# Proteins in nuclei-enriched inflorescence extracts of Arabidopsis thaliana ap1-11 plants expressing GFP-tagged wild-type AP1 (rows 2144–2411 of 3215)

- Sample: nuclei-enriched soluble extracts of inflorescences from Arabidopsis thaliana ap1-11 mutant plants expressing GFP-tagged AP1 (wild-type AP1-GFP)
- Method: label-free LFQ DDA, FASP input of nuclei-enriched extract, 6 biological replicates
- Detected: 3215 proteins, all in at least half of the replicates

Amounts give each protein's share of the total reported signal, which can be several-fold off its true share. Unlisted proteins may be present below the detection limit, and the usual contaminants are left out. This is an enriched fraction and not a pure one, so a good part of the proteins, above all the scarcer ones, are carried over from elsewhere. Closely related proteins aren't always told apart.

| gene name | accession | protein name | share (ppm) | found in | known location |
| --- | --- | --- | --- | --- | --- |
| QRT3 | O49432 | Polygalacturonase QRT3 | 32 | 6/6 | secreted and cell wall |
| At1g09870 | Q941B2 | Multiple inositol polyphosphate phosphatase 1 | 31 | 6/6 |  |
| PAGR | Q9LIN9 | Protein PECTIC ARABINOGALACTAN SYNTHESIS-RELATED | 31 | 6/6 | Golgi |
| ABCB9 | Q9M0M2 | ABC transporter B family member 9 | 31 | 6/6 | membrane |
| BGAL8 | Q9SCV4 | Beta-galactosidase 8 | 31 | 6/6 | secreted and extracellular space |
| VPS18 | F4IDS7 | Vacuolar sorting protein 18 | 31 | 4/6 | endosome membrane and vacuole |
| FER4 | Q9S756 | Ferritin-4, chloroplastic | 31 | 6/6 | plastid and chloroplast |
| CAMTA2 | Q6NPP4 | Calmodulin-binding transcription activator 2 | 31 | 6/6 | nucleus |
| At2g20330 | Q9SK69 | At2g20330/F11A3.12 | 31 | 6/6 |  |
| ABCG22 | Q93YS4 | ABC transporter G family member 22 | 31 | 6/6 | membrane |
| rps14 | P56804 | Small ribosomal subunit protein uS14c | 31 | 4/6 | plastid and chloroplast |
| U1A | Q39244 | U1 small nuclear ribonucleoprotein A | 31 | 6/6 | nucleus and nucleolus |
| RPL18AD | Q8L7K0 | Large ribosomal subunit protein eL20w | 31 | 4/6 |  |
| CSN1 | P45432 | COP9 signalosome complex subunit 1 | 31 | 6/6 | cytoplasm and nucleus |
| ATSYF2 | Q9ZVX7 | Pre-mRNA-splicing factor SYF2 | 31 | 5/6 |  |
| CDKA-1 | P24100 | Cyclin-dependent kinase A-1 | 31 | 6/6 | cytoplasm and nucleus |
| KCS20 | Q9FG87 | 3-ketoacyl-CoA synthase 20 | 31 | 6/6 | membrane |
| SEC23B | Q8H0S3 | Protein transport protein SEC23 B | 31 | 6/6 | cytoplasmic vesicle and copii-coated vesicle membrane |
| MNC6.19 | Q9FJB9 | ABC transporter A family protein | 31 | 3/6 |  |
| FHY3 | Q9LIE5 | Protein FAR-RED ELONGATED HYPOCOTYL 3 | 31 | 6/6 | nucleus |
| At5g12190 | Q9FMP4 | Splicing factor 3B subunit 6-like protein | 31 | 6/6 | nucleus |
| At1g33590 | A0A1P8AWX3 | Leucine-rich repeat (LRR) family protein | 31 | 6/6 |  |
| SYN4 | Q8W1Y0 | Sister chromatid cohesion 1 protein 4 | 31 | 5/6 | nucleus and chromosome |
| ASIL2 | Q9LJG8 | Trihelix transcription factor ASIL2 | 31 | 6/6 | nucleus |
| THAL | Q8L3P4 | Protein THALLO | 31 | 5/6 | nucleus and nucleolus |
| PERK1 | Q9LV48 | Proline-rich receptor-like protein kinase PERK1 | 31 | 5/6 | cell membrane |
| At5g44400 | Q9FKU8 | Berberine bridge enzyme-like 26 | 31 | 6/6 | secreted and cell wall |
| PAT | Q9SIE1 | Bifunctional aspartate aminotransferase and glutamate/aspartate-prephenate aminotransferase | 30 | 6/6 | plastid and chloroplast |
| SDH5 | Q9SX77 | Succinate dehydrogenase subunit 5, mitochondrial | 30 | 6/6 | mitochondrion |
| ASP2 | P46645 | Aspartate aminotransferase, cytoplasmic isozyme 1 | 30 | 5/6 | cytoplasm |
| PTAC13 | Q94AA3 | AT3g09210/F3L24_8 | 30 | 6/6 |  |
| RABG3A | Q948K8 | Ras-related protein RABG3a | 30 | 6/6 | cell membrane |
| BT1 | Q9SUV1 | Adenine nucleotide transporter BT1, chloroplastic/mitochondrial | 30 | 6/6 | plastid and chloroplast |
| OFUT1 | Q8W486 | O-fucosyltransferase 1 | 30 | 5/6 | Golgi |
| GSO2 | Q9FIZ3 | LRR receptor-like serine/threonine-protein kinase GSO2 | 30 | 3/6 | cell membrane |
| CURT1B | Q8LCA1 | Protein CURVATURE THYLAKOID 1B, chloroplastic | 30 | 6/6 | plastid and chloroplast |
| CAM5/CAM6/CAM7/… | Q682T9 | Calmodulin-5 | 30 | 6/6 |  |
| CCD1 | O65572 | Carotenoid 9,10(9',10')-cleavage dioxygenase 1 | 30 | 6/6 | cytoplasm |
| EMB1144 | P57720 | Chorismate synthase, chloroplastic | 30 | 6/6 | plastid and chloroplast |
| RH27 | Q9SB89 | DEAD-box ATP-dependent RNA helicase 27 | 30 | 6/6 |  |
| CYOP | Q949P2 | Probable cytosolic oligopeptidase A | 30 | 6/6 | cytoplasm and cytosol |
| PXM16 | O22941 | Insulin-degrading enzyme-like 1, peroxisomal | 30 | 6/6 | peroxisome |
| SRP19 | Q943Z6 | Signal recognition particle 19 kDa protein | 30 | 5/6 | cytoplasm and nucleus |
| SYP121 | Q9ZSD4 | Syntaxin-121 | 30 | 6/6 | cell membrane and Golgi |
| SYP32 | Q9LK09 | Syntaxin-32 | 30 | 6/6 | Golgi |
| RHM3 | Q9LH76 | Trifunctional UDP-glucose 4,6-dehydratase/UDP-4-keto-6-deoxy-D-glucose 3,5-epimerase/UDP-4-keto-L-rhamnose-reductase RHM3 | 30 | 6/6 |  |
| ABCG26 | Q9LK50 | ABC transporter G family member 26 | 30 | 6/6 | cell membrane and endoplasmic reticulum |
| At2g22795 | F4IKG5 | Uncharacterized protein | 30 | 6/6 |  |
| WLIM2B | Q9M047 | LIM domain-containing protein WLIM2b | 30 | 4/6 | cytoplasm and cytoskeleton |
| At5g16150 | Q56ZZ7 | Plastidic glucose transporter 4 | 30 | 6/6 | plastid and chloroplast |
| FAAH | Q7XJJ7 | Fatty acid amide hydrolase | 30 | 6/6 | endoplasmic reticulum and cell membrane |
| VAMP711/VAMP712 | O49377 | Vesicle-associated membrane protein 711 | 30 | 4/6 | vacuole and prevacuolar compartment membrane |
| TOR1 | Q9T041 | Microtubule-associated protein TORTIFOLIA1 | 30 | 6/6 | cytoplasm and cytoskeleton |
| POT4 | Q9LD18 | Potassium transporter 4 | 30 | 6/6 | cell membrane |
| HP30-1 | Q9SCK3 | Chloroplastic import inner membrane translocase subunit HP30-1 | 30 | 6/6 | plastid and chloroplast |
| PREP1 | Q9LJL3 | Presequence protease 1, chloroplastic/mitochondrial | 30 | 5/6 | plastid and chloroplast |
| PIP2-8 | Q9ZVX8 | Probable aquaporin PIP2-8 | 30 | 6/6 | cell membrane |
| At1g51720 | F4I9M9 | glutamate dehydrogenase (NADP(+)) | 29 | 6/6 |  |
| At5g27490 | Q8GWB3 | Protein YIPF | 29 | 6/6 |  |
| MAD1 | Q9LTY1 | Mitotic spindle checkpoint protein MAD1 | 29 | 6/6 | nucleus |
| POT13 | Q8LPL8 | Potassium transporter 13 | 29 | 6/6 | cell membrane |
| PRA1B4 | O80915 | PRA1 family protein B4 | 29 | 6/6 | endosome membrane |
| At4g01037 | A0MFS5 | Protein WHAT'S THIS FACTOR 1 homolog, chloroplastic | 29 | 6/6 | plastid and chloroplast |
| MCM2 | Q9LPD9 | DNA replication licensing factor MCM2 | 29 | 6/6 | nucleus |
| HMGS | P54873 | Hydroxymethylglutaryl-CoA synthase | 29 | 6/6 |  |
| BSK1 | Q944A7 | Serine/threonine-protein kinase BSK1 | 29 | 6/6 | cell membrane |
| PGI1 | Q8H103 | Glucose-6-phosphate isomerase 1, chloroplastic | 29 | 6/6 | plastid and chloroplast |
| IMPA1 | Q96321 | Importin subunit alpha-1 | 29 | 6/6 | nucleus |
| CYP705A24 | Q9SGP1 | Cytochrome P450 | 29 | 6/6 |  |
| At1g48090 | A0A1P8AMQ1 | Calcium-dependent lipid-binding family protein | 29 | 6/6 |  |
| HSL1 | Q9SGP2 | Receptor-like protein kinase HSL1 | 29 | 6/6 | cell membrane |
| F2N1.39-01 | Q9M159 | Chitinase domain-containing protein 1 | 29 | 6/6 |  |
| EMB140 | F4JQ75 | EMBRYO DEFECTIVE 140 | 29 | 6/6 |  |
| PIRL4 | Q9SVW8 | Plant intracellular Ras-group-related LRR protein 4 | 29 | 6/6 |  |
| YIP4B | Q93VH1 | Protein YIP4b | 29 | 6/6 | Golgi |
| RHIP1 | Q84K90 | RGS1-HXK1-interacting protein 1 | 29 | 6/6 |  |
| DHS2 | Q00218 | Phospho-2-dehydro-3-deoxyheptonate aldolase 2, chloroplastic | 29 | 6/6 | plastid and chloroplast |
| At3g25150 | F4J8X6 | Nuclear transport factor 2 (NTF2) family protein with RNA binding (RRM-RBD-RNP motifs) domain-containing protein | 29 | 6/6 |  |
| XI-E | F4HWY6 | Myosin-11 | 29 | 6/6 | cytoplasm |
| NUP43 | Q24JJ9 | Nuclear pore complex protein NUP43 | 29 | 5/6 | nucleus and nuclear pore complex |
| At3g22280 | Q94K91 | Endoplasmic reticulum vesicle transporter protein | 29 | 5/6 |  |
| At3g09480 | Q9SF55 | Histone H2B.5 | 29 | 5/6 | nucleus and chromosome |
| PPC4 | Q8GVE8 | Phosphoenolpyruvate carboxylase 4 | 29 | 5/6 | cytoplasm |
| COG2 | F4JRR1 | Conserved oligomeric Golgi complex subunit 2 | 29 | 6/6 | Golgi |
| PPK3 | Q9SQR8 | non-specific serine/threonine protein kinase | 29 | 6/6 |  |
| PURA1 | Q9SKZ1 | Transcription factor Pur-alpha 1 | 29 | 5/6 | nucleus |
| ARAD1 | Q6DBG8 | Probable arabinosyltransferase ARAD1 | 29 | 6/6 | Golgi |
| SDJ2 | A0A1P8B2U5 | Chaperone DnaJ-domain superfamily protein | 29 | 6/6 |  |
| LON1 | P93655 | Lon protease homolog 1, mitochondrial | 29 | 6/6 | mitochondrion |
| LPCAT2 | Q9CAN8 | Lysophospholipid acyltransferase 2 | 29 | 5/6 | endoplasmic reticulum |
| RH42 | Q8H0U8 | DEAD-box ATP-dependent RNA helicase 42 | 29 | 6/6 | nucleus |
| MQM1.5 | Q9LSZ8 | At5g23680 | 29 | 5/6 |  |
| PME1 | Q43867 | Pectinesterase 1 | 29 | 5/6 | secreted and cell wall |
| IRK | Q9LY03 | Probable LRR receptor-like serine/threonine-protein kinase IRK | 29 | 6/6 | cell membrane |
| PDIL2-2 | Q9MAU6 | Protein disulfide-isomerase like 2-2 | 29 | 6/6 | endoplasmic reticulum |
| JMJ30 | Q8RWR1 | Lysine-specific demethylase JMJ30 | 29 | 5/6 | nucleus and cytoplasm |
| BCA2 | P42737 | Beta carbonic anhydrase 2, chloroplastic | 29 | 6/6 | plastid and chloroplast |
| At1g11905 | Q8L702 | Endoplasmic reticulum transmembrane protein | 29 | 6/6 |  |
| At1g63110 | F4I1Z0 | GPI transamidase subunit PIG-U | 29 | 6/6 |  |
| At1g43910 | Q9LP11 | AAA-ATPase At1g43910 | 28 | 5/6 | membrane |
| EBS | F4JL28 | Chromatin remodeling protein EBS | 28 | 5/6 | nucleus |
| At1g63010 | Q2V4F9 | SPX domain-containing membrane protein At1g63010 | 28 | 5/6 | membrane |
| ECA3 | Q9SY55 | Calcium-transporting ATPase 3, endoplasmic reticulum-type | 28 | 6/6 | Golgi and endosome membrane |
| NUP54 | Q8GYF7 | Nuclear pore complex protein NUP54 | 28 | 6/6 | nucleus and nuclear pore complex |
| OEP21B | Q9FPG2 | Outer envelope pore protein 21B, chloroplastic | 28 | 5/6 | plastid and etioplast membrane |
| At2g04570 | Q9SJB4 | GDSL esterase/lipase At2g04570 | 28 | 6/6 | secreted |
| At2g31390 | Q9SID0 | Probable fructokinase-1 | 28 | 6/6 |  |
| LDL1 | Q8VXV7 | Lysine-specific histone demethylase 1 homolog 1 | 28 | 5/6 | nucleus and cytoplasm |
| MSR1 | Q9LU40 | Protein MANNAN SYNTHESIS-RELATED 1 | 28 | 6/6 | Golgi |
| At5g58330 | Q8H1E2 | Malate dehydrogenase [NADP], chloroplastic | 28 | 6/6 | plastid and chloroplast |
| NHX1 | Q68KI4 | Sodium/hydrogen exchanger 1 | 28 | 6/6 | vacuole and endoplasmic reticulum |
| DRG1 | Q9LQK0 | Developmentally-regulated G-protein 1 | 28 | 6/6 | cytoplasmic vesicle and cytoplasm |
| ATR2 | Q9SUM3 | NADPH--cytochrome P450 reductase 2 | 28 | 6/6 | endoplasmic reticulum |
| BCB | Q07488 | Blue copper protein | 28 | 6/6 | cell membrane |
| ATE1 | Q0WRA3 | ATPase E1 | 28 | 5/6 |  |
| TON2 | Q9FEE2 | Probable serine/threonine-protein phosphatase 2A regulatory subunit B'' subunit TON2 | 28 | 6/6 | cytoplasm and cytoskeleton |
| RPAC43 | Q39216 | DNA-directed RNA polymerases I and III subunit RPAC1 | 28 | 6/6 |  |
| NSUN5 | Q8GYE8 | 25S rRNA (cytosine-C(5))-methyltransferase NSUN5 | 28 | 6/6 |  |
| ABCC3 | Q9LK64 | ABC transporter C family member 3 | 28 | 6/6 | membrane |
| FTSH1 | Q39102 | ATP-dependent zinc metalloprotease FTSH 1, chloroplastic | 28 | 5/6 | plastid and chloroplast |
| DER2.2 | Q9ZS88 | Derlin-2.2 | 28 | 6/6 | endoplasmic reticulum |
| SPL9 | Q700W2 | Squamosa promoter-binding-like protein 9 | 28 | 5/6 | nucleus and cytoplasm |
| BGLC3 | A0A1P8B9U3 | Glycosyl hydrolase family protein | 28 | 6/6 |  |
| GEP | Q8VZF3 | Probable glutamyl endopeptidase, chloroplastic | 28 | 6/6 | plastid and chloroplast |
| PROC1 | P54904 | Pyrroline-5-carboxylate reductase | 28 | 6/6 | cytoplasm |
| APA3 | Q9XEC4 | Aspartic proteinase A3 | 28 | 6/6 | secreted |
| CHX19 | Q9LUN4 | Cation/H(+) antiporter 19 | 28 | 6/6 | membrane |
| HEN2 | Q9ZVW2 | DExH-box ATP-dependent RNA helicase DExH10 | 28 | 6/6 | nucleus and nucleoplasm |
| CID12 | Q9S7N9 | Polyadenylate-binding protein-interacting protein 12 | 28 | 6/6 | nucleus |
| HEMB1 | Q9SFH9 | Delta-aminolevulinic acid dehydratase 1, chloroplastic | 28 | 6/6 | plastid and chloroplast |
| At1g75670 | Q8H1F8 | DNA-directed RNA polymerase subunit | 28 | 6/6 |  |
| At4g31490 | Q9SV20 | Coatomer subunit beta-2 | 28 | 5/6 | cytoplasm and Golgi |
| VPS39 | Q8L5Y0 | Vacuolar sorting protein 39 | 28 | 4/6 | cytoplasm and vacuole |
| ALS | P17597 | Acetolactate synthase, chloroplastic | 28 | 6/6 | plastid and chloroplast |
| ELP1 | Q9FNA4 | Elongator complex protein 1 | 28 | 5/6 | cytoplasm and nucleus |
| ACBP4 | Q9MA55 | Acyl-CoA-binding domain-containing protein 4 | 28 | 6/6 | cytoplasm |
| NRPC2 | F4KD38 | DNA-directed RNA polymerase III subunit 2 | 28 | 6/6 | nucleus |
| ARAC6/ARAC1 | Q9SBJ6 | Rac-like GTP-binding protein ARAC6 | 28 | 6/6 | cytoplasm and membrane |
| AAE15 | Q8W471 | Long-chain-fatty-acid--[acyl-carrier-protein] ligase AEE15, chloroplastic | 27 | 6/6 | plastid and chloroplast |
| RHON1 | Q94K75 | Rho-N domain-containing protein 1, chloroplastic | 27 | 4/6 | plastid and chloroplast |
| PXG7 | B3H7A9 | Probable peroxygenase 7 | 27 | 6/6 | secreted |
| At1g70730 | Q9SGC1 | Probable phosphoglucomutase, cytoplasmic 2 | 27 | 6/6 | cytoplasm |
| FIM5 | Q9FKI0 | Fimbrin-5 | 27 | 6/6 | cytoplasm and cytoskeleton |
| ATORM2 | Q9FHY3 | At5g42000 | 27 | 6/6 |  |
| At5g16960 | Q9LFK5 | Quinone oxidoreductase-like protein | 27 | 6/6 |  |
| SEH1 | Q93VR9 | Protein SEH1 | 27 | 6/6 | nucleus and cytoplasm |
| GB1 | P49177 | Guanine nucleotide-binding protein subunit beta | 27 | 6/6 | cell membrane and cytoplasm |
| SNL2 | Q9LFQ3 | Paired amphipathic helix protein Sin3-like 2 | 27 | 5/6 | nucleus |
| ACX2 | O65201 | Acyl-coenzyme A oxidase 2, peroxisomal | 27 | 6/6 | peroxisome |
| At2g16660 | Q9SLF1 | At2g16660/T24I21.7 | 27 | 6/6 |  |
| NMT1 | Q9LTR9 | Glycylpeptide N-tetradecanoyltransferase 1 | 27 | 6/6 | cytoplasm |
| ACT11 | P53496 | Actin-11 | 27 | 5/6 | cytoplasm and cytoskeleton |
| CBSDUF6 | Q8VZI2 | DUF21 domain-containing protein At4g33700 | 27 | 6/6 | membrane |
| MED23 | F4I4P3 | Mediator of RNA polymerase II transcription subunit 23 | 27 | 6/6 | nucleus |
| RBL19 | Q8LF05 | Rhomboid-like protein 19 | 27 | 6/6 | membrane |
| At5g15680 | F4KB73 | ARM repeat superfamily protein | 27 | 6/6 |  |
| DAP | Q93ZN9 | LL-diaminopimelate aminotransferase, chloroplastic | 27 | 6/6 | plastid and chloroplast |
| NRPB4 | O48890 | DNA-directed RNA polymerase II subunit 4 | 27 | 4/6 | nucleus |
| MED12 | H3K2Y6 | Mediator of RNA polymerase II transcription subunit 12 | 27 | 6/6 | nucleus |
| RAD50 | Q9SL02 | DNA repair protein RAD50 | 27 | 5/6 | nucleus and chromosome |
| At5g16920 | Q1PDW1 | At5g16920 | 27 | 6/6 |  |
| At2g04940 | Q9SI32 | Phospholipid scramblase | 27 | 6/6 |  |
| TAF5 | Q6S7B0 | Transcription initiation factor TFIID subunit 5 | 27 | 6/6 | nucleus |
| ABCG31 | Q7PC88 | ABC transporter G family member 31 | 27 | 4/6 | cell membrane |
| NAA10 | Q9FKI4 | N-terminal acetyltransferase A complex catalytic subunit NAA10 | 27 | 6/6 |  |
| MTERF13 | O80704 | At1g61990/F8K4_18 | 27 | 6/6 |  |
| At3g19895 | Q8GWB1 | RING/U-box superfamily protein | 27 | 4/6 |  |
| IMPA6 | Q9FWY7 | Importin subunit alpha-6 | 26 | 6/6 | nucleus |
| At3g52100 | F4J5R1 | RING/FYVE/PHD-type zinc finger family protein | 26 | 4/6 |  |
| CYP71 | Q8W4D0 | Peptidyl-prolyl cis-trans isomerase CYP71 | 26 | 6/6 | nucleus |
| At1g71810 | Q94BU1 | Uncharacterized aarF domain-containing protein kinase At1g71810, chloroplastic | 26 | 6/6 | plastid and chloroplast |
| PXN | O04200 | Peroxisomal nicotinamide adenine dinucleotide carrier | 26 | 6/6 | glyoxysome membrane |
| At2g25310 | Q84JM6 | ER membrane protein complex subunit-like protein (DUF2012) | 26 | 6/6 |  |
| IIL1 | Q94AR8 | 3-isopropylmalate dehydratase large subunit, chloroplastic | 26 | 6/6 | plastid and chloroplast |
| SUVR5 | O64827 | Histone-lysine N-methyltransferase SUVR5 | 26 | 6/6 | nucleus and chromosome |
| RER3 | Q9C9Z2 | Protein RETICULATA-RELATED 3, chloroplastic | 26 | 6/6 | plastid and chloroplast |
| GLN1-1 | Q56WN1 | Glutamine synthetase cytosolic isozyme 1-1 | 26 | 6/6 | cytoplasm |
| GDI1 | Q96254 | Guanosine nucleotide diphosphate dissociation inhibitor 1 | 26 | 5/6 |  |
| At4g23540 | F4JNL5 | ARM repeat superfamily protein | 26 | 6/6 |  |
| AIM1 | Q9ZPI6 | Peroxisomal fatty acid beta-oxidation multifunctional protein AIM1 | 26 | 6/6 | peroxisome |
| At5g15270 | Q0WNX3 | RNA-binding KH domain-containing protein | 26 | 6/6 |  |
| NF-YB11 | Q9ZQH2 | DNA polymerase II subunit B4 | 26 | 6/6 | nucleus |
| ARID6 | C0SUW7 | AT-rich interactive domain-containing protein 6 | 26 | 6/6 | nucleus |
| EDA7 | Q9M1J9 | AT3g56990/F24I3_70 | 26 | 6/6 |  |
| SSL3 | Q8VWF6 | Protein STRICTOSIDINE SYNTHASE-LIKE 3 | 26 | 6/6 | vacuole |
| RPS17 | P16180 | Small ribosomal subunit protein uS17c | 26 | 6/6 | plastid and chloroplast |
| ALA3 | Q9XIE6 | Phospholipid-transporting ATPase 3 | 26 | 6/6 | Golgi and endoplasmic reticulum |
| CCC1 | Q2UVJ5 | Cation-chloride cotransporter 1 | 26 | 6/6 | membrane |
| AIR12 | Q94BT2 | Auxin-induced in root cultures protein 12 | 26 | 6/6 | cell membrane |
| At5g48900 | Q93WF1 | Probable pectate lyase 20 | 26 | 6/6 |  |
| PDH-E1 BETA | Q9C6Z3 | Pyruvate dehydrogenase E1 component subunit beta-2, chloroplastic | 26 | 5/6 | plastid and chloroplast |
| PHYE | P42498 | Phytochrome E | 26 | 6/6 |  |
| EMB2788 | F4JVU5 | Ribosome 60S biogenesis amino-terminal protein | 26 | 6/6 |  |
| At1g65020 | Q5XF12 | At1g65020 | 26 | 6/6 |  |
| At3g45190 | F4J5I0 | SIT4 phosphatase-associated family protein | 26 | 6/6 |  |
| LECRK41 | O80939 | L-type lectin-domain containing receptor kinase IV.1 | 25 | 6/6 | membrane |
| GET3A | Q949M9 | ATPase GET3A | 25 | 6/6 | cytoplasm and cytosol |
| ABCF3 | Q8H0V6 | ABC transporter F family member 3 | 25 | 6/6 |  |
| EIF3B-2 | Q8GUM1 | Eukaryotic translation initiation factor 3 subunit B | 25 | 5/6 |  |
| RD21B | Q9FMH8 | Probable cysteine protease RD21B | 25 | 5/6 |  |
| At2g03480 | Q3EC77 | Probable methyltransferase PMT5 | 25 | 5/6 | endoplasmic reticulum |
| At1g32730 | Q9LPJ1 | Electron carrier/iron ion-binding protein | 25 | 6/6 |  |
| CYP59 | Q6Q151 | Peptidyl-prolyl cis-trans isomerase CYP59 | 25 | 6/6 | nucleus |
| SBT1.4 | Q9LVJ1 | Subtilisin-like protease SBT1.4 | 25 | 6/6 | secreted |
| At2g19870 | Q8W497 | rRNA methyltransferase 1, mitochondrial | 25 | 6/6 |  |
| CPEFG | Q9SI75 | Elongation factor G, chloroplastic | 25 | 5/6 | plastid and chloroplast |
| At1g18610 | Q9FZ82 | F25I16.5 protein | 25 | 5/6 |  |
| TET7 | Q9SUD4 | Tetraspanin-7 | 25 | 4/6 | membrane |
| At1g80530 | Q9M8M1 | Major facilitator superfamily protein | 25 | 4/6 |  |
| HSP70-16 | Q9SAB1 | Heat shock 70 kDa protein 16 | 25 | 6/6 |  |
| MSBP2 | Q9M2Z4 | Membrane steroid-binding protein 2 | 25 | 6/6 | cell membrane |
| At5g66470 | Q8VZ74 | GTPase ERA-like, chloroplastic | 25 | 4/6 | plastid and chloroplast |
| BAK1/SERK5/SERK4 | Q94F62 | BRASSINOSTEROID INSENSITIVE 1-associated receptor kinase 1 | 25 | 6/6 | cell membrane and endosome membrane |
| ISE2 | B9DFG3 | DExH-box ATP-dependent RNA helicase DExH15 chloroplastic | 25 | 6/6 | plastid and chloroplast |
| SYT5 | Q8L706 | Synaptotagmin-5 | 25 | 6/6 | membrane |
| SPP | O81062 | Signal peptide peptidase | 25 | 6/6 | endoplasmic reticulum |
| SUC1 | Q39232 | Sucrose transport protein SUC1 | 25 | 4/6 | membrane |
| MAH20.19 | F4KB54 | DDT domain-containing protein | 25 | 5/6 |  |
| At1g18270 | F4IAP5 | Ketose-bisphosphate aldolase class-II family protein | 25 | 5/6 |  |
| PLC4/PLC1/PLC3 | Q944C1 | Phosphoinositide phospholipase C 4 | 25 | 4/6 | cytoplasm and cytosol |
| SWIB4 | Q9SS61 | At3g03590 | 25 | 5/6 |  |
| LKHA4 | Q9FY49 | Leucine aminopeptidase | 25 | 5/6 | cytoplasm |
| NUCL2 | Q1PEP5 | Nucleolin 2 | 25 | 5/6 | nucleus and nucleolus |
| SULTR3;5 | Q94LW6 | Probable sulfate transporter 3.5 | 25 | 6/6 | membrane |
| At3g25290 | Q9LSE7 | Cytochrome b561 and DOMON domain-containing protein At3g25290 | 25 | 6/6 | membrane |
| BXL7 | Q9SGZ5 | Probable beta-D-xylosidase 7 | 25 | 5/6 | secreted and extracellular space |
| VGDH2 | Q5MFV6 | Probable pectinesterase/pectinesterase inhibitor VGDH2 | 25 | 5/6 | secreted and cell wall |
| CUL3A | Q9ZVH4 | Cullin-3A | 25 | 5/6 |  |
| CPK13 | Q8W4I7 | Calcium-dependent protein kinase 13 | 25 | 6/6 | cell membrane |
| PARP1 | Q9ZP54 | Poly [ADP-ribose] polymerase 1 | 24 | 5/6 | nucleus |
| T16O11.15 | Q9SR91 | At3g08910 | 24 | 6/6 |  |
| At5g66560 | Q94A73 | BTB/POZ domain-containing protein At5g66560 | 24 | 6/6 |  |
| GLP8 | P93000 | Germin-like protein subfamily 2 member 3 | 24 | 5/6 | secreted and extracellular space |
| At1g60640 | F4HPX2 | Stress response protein | 24 | 6/6 |  |
| At1g71070 | Q9C9A1 | At1g71070/F23N20_6 | 24 | 6/6 |  |
| XI-I | Q0WPU1 | Myosin-15 | 24 | 6/6 | cytoplasm and nucleus |
| At1g64390 | Q42059 | Endoglucanase 6 | 24 | 6/6 | secreted |
| At3g12860 | Q9LTV0 | Nucleolar protein 56 | 24 | 6/6 |  |
| SHM7 | Q84WV0 | Serine hydroxymethyltransferase 7 | 24 | 5/6 | cytoplasm |
| PEX11A | Q9FZF1 | Peroxisomal membrane protein 11A | 24 | 6/6 | peroxisome |
| At5g64816 | Q8L8Q8 | Uncharacterized protein At5g64816 | 24 | 4/6 |  |
| COG1 | Q9FFF3 | Conserved oligomeric Golgi complex subunit 1 | 24 | 6/6 | Golgi |
| At1g22510 | F4I1E4 | E3 ubiquitin-protein ligase RNF170-like protein (DUF 1232) | 24 | 6/6 |  |
| MGO3.1 | Q9LVH1 | Uncharacterized protein | 24 | 6/6 |  |
| RPL36A | O80929 | Large ribosomal subunit protein eL36z | 24 | 3/6 |  |
| TRAPPC3 | F4K1U5 | Trafficking protein particle complex subunit | 24 | 6/6 |  |
| At1g17200 | Q8VZQ3 | CASP-like protein 2A1 | 24 | 4/6 | cell membrane |
| TTM2 | Q9C664 | Inorganic pyrophosphatase TTM2 | 24 | 4/6 | mitochondrion |
| At4g35850 | Q8VYR5 | Pentatricopeptide repeat-containing protein At4g35850, mitochondrial | 24 | 5/6 | mitochondrion |
| BSK2 | Q9LS26 | Serine/threonine-protein kinase BSK2 | 24 | 5/6 | cell membrane |
| At1g56190 | P50318 | Phosphoglycerate kinase 2, chloroplastic | 24 | 6/6 | plastid and chloroplast |
| FK | Q9LDR4 | Delta(14)-sterol reductase | 24 | 6/6 | membrane |
| T16L24.60 | Q9M1B6 | Leucine-rich repeat (LRR) family protein | 24 | 6/6 |  |
| ECAP | Q9M2K5 | Uncharacterized protein F9D24.20 | 24 | 4/6 |  |
| At1g19370 | Q9LN61 | F18O14.9 | 24 | 6/6 |  |
| OPT4 | Q9FME8 | Oligopeptide transporter 4 | 24 | 6/6 | membrane |
| At5g49540 | Q9AST5 | ER membrane protein complex subunit 6 | 24 | 6/6 |  |
| TGA2 | P43273 | Transcription factor TGA2 | 24 | 6/6 | nucleus |
| FQR1 | Q9LSQ5 | NAD(P)H dehydrogenase (quinone) FQR1 | 24 | 6/6 | cell membrane |
| HPR | Q9C9W5 | Glycerate dehydrogenase HPR, peroxisomal | 24 | 6/6 | peroxisome |
| BCA4 | Q94CE4 | Beta carbonic anhydrase 4 | 24 | 5/6 | cell membrane |
| At3g18860 | Q9LHN3 | AT3g18860/MCB22_3 | 24 | 5/6 |  |
| NTMC2T6.1 | Q93XX4 | C2 domain-containing protein At1g53590 | 24 | 4/6 | membrane |
| At1g43190 | Q6ICX4 | Polypyrimidine tract-binding protein homolog 3 | 24 | 6/6 | nucleus |
| IMB4 | Q8W498 | ARM repeat superfamily protein | 23 | 6/6 |  |
| At1g71780 | F4IA30 | WD repeat protein | 23 | 6/6 |  |
| MEC18.18 | Q9LHL7 | Aha1 domain-containing protein | 23 | 4/6 |  |
| At5g27970 | F4K5S0 | ARM repeat superfamily protein | 23 | 6/6 |  |